## Homo sapiens MOCOS Molybdenum cofactor sulfurase

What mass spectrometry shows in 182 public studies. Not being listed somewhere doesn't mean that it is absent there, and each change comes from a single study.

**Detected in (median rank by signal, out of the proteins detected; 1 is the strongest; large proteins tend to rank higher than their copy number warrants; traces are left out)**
- patient-derived tumoroids  #500 of 6600 (1 study)
- cultured breast cell line  #960 of 6900 (1 study)
- soleus muscle  #1000 of 5800 (1 study)
- SCaBER cells  #1300 of 5400 (1 study)
- cervical squamous cell carcinoma cells  #1500 of 6300 (1 study)
- mesenchymal stem cells  #1800 of 6300 (1 study)
- SiHa cells (Homo sapiens with Human papillomavirus type 16)  #1600 of 3900 (1 study)
- metastatic pancreatic ductal adenocarcinoma tumor  #2100 of 7000 (1 study)
- HepAD38 cells  #1700 of 4400 (1 study)
- liver spheroids  #2100 of 5900 (1 study)
- HCCLM3 cells  #2100 of 5800 (1 study)
- MelJuSo cells  #2200 of 5000 (2 studies, 1600 to 2800)
- urothelial cells  #2800 of 7500 (1 study)
- MCF10A cells  #2700 of 7300 (4 studies, 2600 to 3800)
- urothelial cells (Homo sapiens with BK polyomavirus)  #2800 of 7500 (1 study)
- primary hepatocytes  #2400 of 5400 (2 studies)
- MDA-MB-468 cells  #3100 of 8800 (2 studies, 2600 to 3600)
- A375 cells  #2600 of 6000 (13 studies, middle half 1700 to 3000)
- H4 cells  #2400 of 5100 (1 study)
- hepatocytes  #2300 of 4600 (4 studies, 1900 to 3000)
- MDA-MB-231 cells  #2800 of 6400 (13 studies, middle half 2600 to 3700)
- hepatocyte spheroids  #2000 of 3400 (2 studies, 2000 to 2100)
- PSN1 cells  #3300 of 8900 (1 study)
- SK-MEL-239 cells  #2400 of 4700 (1 study)
- LM2 cells  #3100 of 7400 (1 study)
- ERα-CALUX cells  #2400 of 4700 (1 study)
- luminal progenitor cells  #2700 of 5800 (1 study)
- H441 cells  #3300 of 7700 (2 studies, 3100 to 3500)
- BLM cells  #3300 of 7700 (1 study)
- A431 cells  #3500 of 7900 (1 study)
- adrenal gland  #3300 of 6900 (2 studies, 2100 to 4600)
- A375R cells  #3000 of 5600 (1 study)
- DLD-1 cells  #3900 of 9300 (2 studies, 2200 to 5700)
- GP2d cells  #3200 of 6200 (1 study)
- HaCaT cells (Homo sapiens with Human alphaherpesvirus 1)  #3200 of 5800 (1 study)
- K029A cells  #3400 of 6600 (1 study)
- liver  #3100 of 5300 (7 studies, 1000 to 4000)
- HepG2 cells  #3600 of 7400 (14 studies, middle half 3100 to 4100)
- enteroids  #3400 of 6300 (1 study)
- mammary epithelial and breast cancer cell lines  #2800 of 4300 (1 study)
- MD55A3 cells  #3800 of 7700 (1 study)
- VL-17A cells  #3400 of 6100 (1 study)
- SUM159PT cells  #3400 of 6000 (4 studies, 1800 to 3800)
- Panc 10.05 cells  #3300 of 5500 (1 study)
- dermal fibroblasts  #3700 of 7100 (2 studies, 2800 to 4600)
- SNU-387 cells  #3500 of 6300 (2 studies, 2300 to 4700)
- LS180 cells  #4600 of 11000 (1 study)
- 1BR3-hTERT cells  #3800 of 7400 (1 study)
- fibroblasts (Homo sapiens with human cytomegalovirus)  #3600 of 6600 (1 study)
- fibroblasts (Homo sapiens with Murine respirovirus)  #3800 of 7300 (1 study)
- NCI-H292 cells  #3500 of 6000 (1 study)
- HT-1080 cells  #4200 of 8500 (2 studies, 4100 to 4200)
- renal proximal tubular epithelial cells  #3900 of 7500 (1 study)
- fibroblasts  #3900 of 7300 (1 study)
- A-498 cells  #3900 of 7400 (1 study)
- renal proximal tubular epithelial cells (Homo sapiens with BK polyomavirus)  #3900 of 7500 (1 study)
- HaCaT cells  #4200 of 8400 (3 studies, 3200 to 6500)
- WM239A cells  #3900 of 7200 (1 study)
- gingival fibroblasts (Homo sapiens with Human alphaherpesvirus 1)  #3300 of 5200 (1 study)
- LS174T cells  #3600 of 6000 (1 study)
- SNU-C5 cells (Homo sapiens with Escherichia coli)  #4500 of 9100 (1 study)
- SNU-C5 cells  #4200 of 8000 (1 study)
- prostate cancer cells  #4300 of 8400 (2 studies, 3900 to 4700)
- Huh7 cells  #4000 of 7200 (2 studies, 3300 to 4700)
- Calu-3 cells (Homo sapiens with Severe acute respiratory syndrome coronavirus 2)  #4100 of 7500 (2 studies)
- AsPC-1 cells  #3900 of 6700 (1 study)
- ES-2 cells  #3300 of 4800 (1 study)
- ovarian tumor  #4600 of 8900 (1 study)
- pericytes  #3900 of 6500 (1 study)
- giant cell tumor of bone cells  #4100 of 7000 (1 study)
- OVCAR-3 cells  #4200 of 7300 (1 study)
- U2OS cells  #4400 of 8000 (2 studies, 3500 to 5300)
- HPAC cells  #3800 of 6100 (1 study)
- LS1034 cells  #4400 of 7900 (1 study)
- pericytes (Homo sapiens with Severe acute respiratory syndrome coronavirus 2)  #4000 of 6500 (1 study)
- pericytes (Homo sapiens with Human immunodeficiency virus 1 with Severe acute respiratory syndrome coronavirus 2)  #4000 of 6500 (1 study)
- SK-MEL-2 cells  #4500 of 8000 (1 study)
- HCT116 cells  #4600 of 8300 (6 studies, 3500 to 6300)
- kidney tubular epithelial cells  #4900 of 9200 (1 study)
- Hs 578T cells  #3800 of 5500 (1 study)
- SK-MEL-147 cells  #4600 of 8000 (1 study)
- DKFZ-BT66 cells  #3900 of 5700 (1 study)
- lymphoma cell lines  #4900 of 9100 (1 study)
- jejunal enterocytes  #4100 of 6200 (1 study)
- K562 cells  #4600 of 7900 (4 studies, 4200 to 5100)
- colon cancer cells  #4100 of 6100 (1 study)
- SW1463 cells  #4900 of 8600 (1 study)
- bone marrow mesenchymal stromal cells  #4100 of 5800 (1 study)
- LNCaP cells  #4300 of 6400 (4 studies, 4100 to 4600)
- OV231 cells  #4700 of 7200 (1 study)
- HEK293T cells  #5000 of 8300 (6 studies, 3400 to 5900)
- MCF7 cells  #4600 of 7000 (2 studies, 3600 to 5600)
- RKO cells  #4500 of 6700 (2 studies, 4100 to 4900)
- 1321N1 cells  #5700 of 11000 (1 study)
- valve interstitial cells  #4900 of 7600 (1 study)
- T24 cells  #5100 of 7700 (2 studies, 3800 to 6300)
- T-REx-293 cells  #5500 of 8900 (1 study)
- A549 cells  #5100 of 7700 (4 studies, 3800 to 6500)
- HFFF-TERT fibroblasts (Homo sapiens with Human betaherpesvirus 5)  #5200 of 7800 (1 study)
- HEK293 cells  #5800 of 9000 (2 studies, 4900 to 6600)
- NCI-H1975 cells  #5500 of 7900 (1 study)
- NCI-H660 cells  #6100 of 9500 (1 study)

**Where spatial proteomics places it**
- cytosol  HEK293 cells, SGBS preadipocytes

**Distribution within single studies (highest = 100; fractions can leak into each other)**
- thyroid cancer cells 100, pleura cancer cell lines 53, kidney cancer cell lines 27, large intestine cancer cell lines 20, down to haematopoietic and lymphoid cancer cell lines 8
- HCC70 cells 100, HCC1187 cells 52, HCC1954 cells 52, MCF7 cells 42, down to BT-549 cells 22
- SUM149PT cells 100, HCC38 cells 76, MCF7 cells 34, HCC1143 cells 33, down to MDA-MB-157 cells 17
- MDA-MB-231 cells 100, MDA-MB-468 cells 73, HCC1937 cells 35, HCC1599 cells 30, down to BT-549 cells 18
- A375 cells 100, G-361 cells 50, SK-MEL-3 cells 48, RPMI-7951 cells 13, down to SH-4 cells 3
- A431 cells 100, BLM cells 99, SK-MEL-2 cells 53, SK-MEL-147 cells 49, down to NCI-H2030 cells 22
- HepG2 cells 100, HuH-1 cells 91, PLC/PRF/5 cells 78, SNU-387 cells 69, down to HLE cells 4

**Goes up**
- human 143B osteosarcoma cells; ZDHHC9 knockdown vs control shRNA: 4.5× (n=3)
- adrenal gland tissue from children; adrenocortical tumour vs normal adrenal tissue: 1.7× (n=32)
- human ASC/TERT1 adipose-derived mesenchymal stem cells carrying an empty vector; osteogenic induction for 14 days vs growth medium (day 0), mock control cells: 2.8× (n=3)
- human ASC/TERT1 adipose-derived mesenchymal stem cells carrying a control shRNA vector; osteogenic induction for 14 days vs growth medium (day 0), control shRNA cells: 2.5× (n=3)
- human Calu-3 cells; SARS-CoV-2 infection (24 h) vs mock: 1.6× (n=3)
- human DU145 prostate cancer cells; GC7 vs untreated: 1.9× (n=3)
- human HCT116 colorectal cancer cells; BRG1 knockout after 8 months vs early time point: 1.4× (n=2)
- human HEK293 cells; ATP5F1B knockout vs wild type: 2.4× (n=3)
- NP-40-soluble fraction of human IMR90 lung fibroblasts; replicative senescent vs proliferative, both ATP-supplemented: 1.7× (n=4)
- proliferative early-passage human IMR90 lung fibroblasts; serum starvation (0.01% FBS, 1 day) vs complete medium: 2.7× (n=3)
- human IMR90 lung fibroblasts; replicative senescent vs proliferative cells: 1.9× (n=4)
- human IMR90 lung fibroblasts; replicative senescence vs proliferative, both treated with 8 uM Bortezomib for 4 h: 1.6× (n=4)
- H9 human embryonic stem cells differentiating into induced neurons by NGN2 induction; day 1 vs day 0 of neuronal differentiation: 2.1× (n=2)
- H9 human embryonic stem cells differentiating into induced neurons by NGN2 induction; day 2 vs day 0 of neuronal differentiation: 2× (n=2)
- human KOLF2.1J iPSCs differentiated into neurons in culture; day 14 of neuronal differentiation vs undifferentiated iPSCs: 4.1× (n=5)
- human KOLF2.1J iPSCs differentiated into neurons in culture; day 28 of neuronal differentiation vs undifferentiated iPSCs: 4.3× (n=5)
- human JMSU1 bladder cancer cells; erdafitinib-resistant vs parental: 1.8× (n=3)
- human K029A melanoma cells; chronic BRAF-inhibitor resistant vs parental, both DMSO-treated: 1.6× (n=3)
- human LNCaP prostate cancer cells vs human RWPE-1 benign prostate epithelial cells; LNCaP prostate cancer cells vs benign RWPE-1 cells, both in MEM: 2.1× (n=3)
- human LNCaP cells; compound T (48 h) vs DMSO: 2× (n=3)
- human MCF7 breast cancer cells; long-term estrogen deprivation vs parental regular medium: 4.1× (n=3)
- human MDA-MB-231 triple-negative breast cancer cells; TR-57 (150 nM, 48 h) vs DMSO vehicle: 2.5× (n=11)
- human PC-3 prostate cancer cells; β-boswellic acid (50 µM, 48 h) vs untreated: 2.4× (n=3)
- in vitro differentiated human SGBS adipocytes; 10 µM TBBPA vs DMSO (8 days): 4.2× (n=4)
- in vitro differentiated human SGBS adipocytes; 10 µM TCBPA vs DMSO (8 days): 3× (n=4)
- human SH-SY5Y neuroblastoma cells; FT671 vs DMSO, undifferentiated: quantified only in Undiff FT671 (n=3)
- human SH-SY5Y neuroblastoma cells; differentiation for 10 days vs undifferentiated, wild type: 2.1× (n=3)
- human SW620 colorectal adenocarcinoma cells vs human SW480 colorectal adenocarcinoma cells; SW620 vs SW480 cells: 1.5× (n=3)

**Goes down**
- cultured human cells; FBL knockdown vs scrambled control, 48 h: 1.3× (n=3)
- adipocytes differentiated in culture from stromal vascular fraction cells of human subcutaneous adipose tissue; rosiglitazone vs solvent control: 1.6× (n=7)
- embryoid bodies differentiated from human hi12 iPSCs vs human hi12 induced pluripotent stem cells; embryoid bodies vs iPSCs: 1.7× (n=3)
- embryoid bodies differentiated from human H9 embryonic stem cells vs human H9 embryonic stem cells; embryoid body differentiation vs undifferentiated stem cells: 1.7× (n=3)
- embryoid bodies differentiated from human HS980 embryonic stem cells vs human HS980 embryonic stem cells; embryoid body differentiation vs undifferentiated stem cells: 1.6× (n=3)
- human HCT-116 colon cancer cells; CB039 (24 h) vs DMSO: 1.5× (n=4)
- human HCT116 cells; indisulam (24 h) vs DMSO: 3.9× (n=6)
- human HEK293T cells; chronic heat stress 39 °C for 1 day vs 37 °C, wild type: 1.7× (n=3)
- human HEK293T cells; chronic heat stress 39 °C for 4 days vs 37 °C, wild type: 1.5× (n=3)
- human HEK293T cells; chronic heat stress 39 °C for 1 day vs 37 °C, Hsp90α knockout: 1.6× (n=3)
- human HEK293T cells; chronic heat stress 39 °C for 4 days vs 37 °C, Hsp90α knockout: 1.6× (n=3)
- human HT-1080 cells; NCGC-6782 (1 µM, 24 h) vs DMSO: 2× (n=4)
- proliferative early-passage human IMR90 lung fibroblasts; DMAG-17 (3 days) vs untreated: quantified only in untreated (n=3)
- H9 human embryonic stem cells differentiating into induced neurons by NGN2 induction; day 6 vs day 0 of neuronal differentiation: 2.8× (n=2)
- H9 human embryonic stem cells differentiating into induced neurons by NGN2 induction; day 8 vs day 0 of neuronal differentiation: 5.1× (n=2)
- H9 human embryonic stem cells differentiating into induced neurons by NGN2 induction; day 10 vs day 0 of neuronal differentiation: 7.4× (n=2)
- H9 human embryonic stem cells differentiating into induced neurons by NGN2 induction; day 12 vs day 0 of neuronal differentiation: 5.2× (n=2)
- human induced pluripotent stem cells 201B7 vs human dermal fibroblasts HDF1388 in culture; iPSC 201B7 vs parental dermal fibroblasts: 2.1× (n=3)
- human induced pluripotent stem cells differentiated into keratinocytes in culture; day 17 of differentiation vs day 0: quantified only in Day 0 (n=5)
- human Ff-I01 iPSCs differentiated into hepatocyte-like cells in 2D culture; day 4 of differentiation vs day 0 iPSCs: 7.4× (n=2)
- human Ff-I01 iPSCs differentiated into hepatocyte-like cells in 2D culture; day 7 of differentiation vs day 0 iPSCs: 12× (n=3)
- human Ff-I01 iPSCs differentiated into hepatocyte-like cells in 2D culture; day 9 of differentiation vs day 0 iPSCs: 15× (n=3)
- human Ff-I01 iPSCs differentiated into hepatocyte-like cells in 2D culture; day 11 of differentiation vs day 0 iPSCs: 16× (n=3); this study has 2 more such comparisons
- human K562 leukemia cells; CDS2 knockout vs control sgRNA: 2.2× (n=4)
- liver tissue from patients with hepatocellular carcinoma; hepatocellular carcinoma tumor vs adjacent non-tumor tissue: 3.3× (n=124)
- formalin-fixed paraffin-embedded liver tissue from patients with hepatocellular carcinoma; lymphocyte-rich hepatocellular carcinoma vs adjacent normal tissue: 1.9× (n=13)
- human MCF10A cells; TGF-β1 (10 days) vs untreated: 1.3× (n=2)
- human PSN1 pancreatic cancer cells; JNJ-64619178 plus indisulam (96 h) vs DMSO: 2.9× (n=8)
- human SUM159 breast cancer cells; MZ1-resistant vs parental: 15× (n=4)

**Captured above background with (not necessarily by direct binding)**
- endogenous immunopurifications from human HEK293A cells; YAP1 antibody IP in parental cells vs YAP1 antibody IP in YAP1 knockout cells: 2.8× (n=3)

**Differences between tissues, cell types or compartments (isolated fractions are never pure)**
- archival FFPE triple-negative breast cancer tissue, laser-microdissected cellular neighborhoods; immune-enriched vs tumor-enriched cellular neighborhood: 2.4× lower (n=4)
- Homo sapiens; hepatic stellate cells vs hepatocytes: 30× lower (n=3)

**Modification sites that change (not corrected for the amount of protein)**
- S530 phosphorylation (Q96EN8): human 59M ovarian cancer cells; CT45 siRNA vs control siRNA, untreated: 2.4× higher (n=4)
- S530 phosphorylation (Q96EN8): human liver cancer cells; PIM3 overexpression vs control: 2.2× lower (n=3)
- S530 phosphorylation (Q96EN8): differentiated human SGBS adipocytes at day 12 vs human SGBS preadipocytes; differentiated adipocytes (solvent) vs preadipocytes: 2.4× lower (n=4)
- S530 phosphorylation (Q96EN8): human pluripotent stem cells differentiating into cerebral organoids; 4 days vs 0 min of differentiation: 1.6× lower (n=4)
- S530 phosphorylation (Q96EN8): human pluripotent stem cells differentiating into cerebral organoids; 8 days vs 0 min of differentiation: 1.6× lower (n=4)